# Enterococcus faecalis ruvA (Holliday junction branch migration complex subunit RuvA) [Q839T6]

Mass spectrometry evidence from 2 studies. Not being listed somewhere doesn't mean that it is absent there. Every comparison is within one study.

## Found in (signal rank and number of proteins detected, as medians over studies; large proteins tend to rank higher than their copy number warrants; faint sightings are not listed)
cultured cells  #1000 of 1700 (1 study)
biofilm (Proteus mirabilis with Enterococcus faecalis)  #2500 of 5000 (1 study)
biofilm (Proteus mirabilis with Escherichia coli with Enterococcus faecalis)  #2900 of 5700 (1 study)